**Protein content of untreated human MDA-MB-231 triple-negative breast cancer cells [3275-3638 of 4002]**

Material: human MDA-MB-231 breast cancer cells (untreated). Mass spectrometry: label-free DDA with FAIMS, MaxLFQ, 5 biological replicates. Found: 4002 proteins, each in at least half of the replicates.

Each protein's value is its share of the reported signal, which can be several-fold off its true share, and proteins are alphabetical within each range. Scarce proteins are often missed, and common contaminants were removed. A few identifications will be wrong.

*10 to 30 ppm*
AAMP
ABCB10
ABCB7
ABCC4
ABI2
ABT1
ACAD8
ACP2
ACY1
ADGRG1
AFG2B
AGAP3
AGFG2
AGPAT5
AGTPBP1
AGTRAP
AHR
AKAP1
AKAP10
AKAP9
ALG8
ANAPC1
ANAPC4
ANKHD1
ANKLE2
ANKMY2
ANKRD13A
APAF1
APP
ASAP1
ASCC2
ATAD2
ATG101
ATG2A
ATL1
ATM
ATP2C1
ATP6V0A1
ATP6V0D1
BABAM2
BAX
BCAS2
BCKDK
BCS1L
BECN1
BIN3
BIRC2
BIRC6
BRAT1
BRCC3
BRD3
C17orf75
C1orf198
CA2
CAMSAP2
CAPN7
CARD19
CCDC88A
CCDC9
CCDC93
CCNT1
CDC123
CDCA8
CDK13
CDKAL1
CDYL
CEMIP2
CENPB
CENPF
CERT1
CHAF1A
CHAF1B
CHD1
CHID1
CHM
CHMP6
CHUK
CISD1
CLIC6
CNOT11
COG2
COG4
COG7
COLGALT2
COMMD1
COX20
COX5B
CPSF1
CPSF4
CRIM1
CSNK1G3/CSNK1G2/CSNK1G1
CTCF
CUSTOS
CXorf38
DCAF13
DDX10
DDX51
DERPC
DHRS4
DHX38
DICER1
DIP2B
DKK1
DLG3
DLGAP4
DNAJB12
DOHH
DTX3L
ECD
EDC3
EEFSEC
EGLN1
EIF2D
EIPR1
EMC10
EOGT
EPHB2
EPN1
ESF1
EXOSC3
FAHD1
FDFT1
FHOD1
FIBP
FNTB
FOXK2
GALM
GAS6
GATAD2A
GBA1
GCA
GHDC
GIGYF2
GLIPR1
GNB1L
GNL3L
GNPAT
GOLGA5
GOLIM4
GOLPH3L
GPATCH1
GPATCH8
GPHN
GPX8
GRIPAP1
GRN
GTF2E1
GTF2H1
GUK1
GXYLT1
HAUS3
HERC5
HIBCH
HIKESHI
HOMER3
INTS9
IQSEC2
ISCU
ISOC1
IWS1
JAG1
JMJD6
JUN
KDM3B
KEAP1
KIAA1217
KIAA1671
KLC4
KMT2A
KTI12
LAMB3
LMCD1
LRP1
LRRC57
LRRC8C
LRSAM1
LSR
LTN1
LUC7L3
LZTFL1
MAD1L1
MADD
MAFF
MAN1B1
MARK2
MED1
MED15
MED20
MEN1
MICU2
MISP
MLF2
MMTAG2
MOB3A
MOCS2
MON2
MRPL30
MRPL32
MRPL55
MRPS10
MRPS14
MRPS17
MRPS18B
MRPS26
MRPS5
MRPS9
MTA1
MTRR
MYD88
NACC1
NADK2
NAT1
NBAS
NCKIPSD
NCOR2
NDUFB3
NFIA
NLRP2
NME3
NMNAT1
NMRAL1
NOB1
NOTCH2
NR2F2/NR2F1
NUBP2
NUDT15
NUSAP1
OS9
OTUD4
OVCA2
PAXX
PBRM1
PDCL
PDXP
PFDN5
PFKFB2
PHIP
PHRF1
PI4KB
PIGK
PLAAT3
PLCD3
PLEKHF2
PM20D2
POLR1E
POLR2G
POLRMT
POP4
PPHLN1
PPP2R5C
PRMT7
PRXL2A
PSME3IP1
PTDSS2
PTK7
PTPRS
PUS1
PXK
RASAL2
RBM33
RCSD1
RDH13
RFX1
RING1
RIOX1
RNASEH2C
RNGTT
ROR1
RPAIN
RPIA
RPP25L
RPRD2
RPUSD2
RRP36
RRP7A
SBF1
SCPEP1
SCRN2
SDC4
SEC14L1
SEMA3C
SENP3
SIN3B
SLC25A20
SLC38A1
SLTM
SMG8
SMN1
SNX17
SORBS3
SPAG1
SPC24
SPDL1
SPECC1L
SPRYD7
STAT5B
STAU2
STBD1
SUGP1
SUGP2
SYNM
TACC1
TAF6
TARBP2
TASOR
TAX1BP1
TAX1BP3
TBC1D5
TBC1D9B
TFIP11
TGOLN2
THG1L
TJAP1
TMTC3
TMX4
TOMM22
TOR1B
TRAPPC11
TRIM16
TRIM47
TRMT1
TRMT11
TRMT5
TRRAP
TSC2
TSEN34
TTC27
TTI2
TUT7
TXLNG
UBAP1
UBE2E1
UBE4B
UBR1
UBR2
UFL1
UNG
UPF2
UPF3B
UPP1
URB1
URB2
URI1
USF2
UTP20
UTP3
VCPIP1
VPS11
VPS52
WASHC5
WDR48
WDR70
WFS1
WIZ
WNK1
XRCC1
YIF1B
YIPF4
ZC3H13
ZC3H4
ZFP36L1
ZFYVE19
ZNF326
ZNF787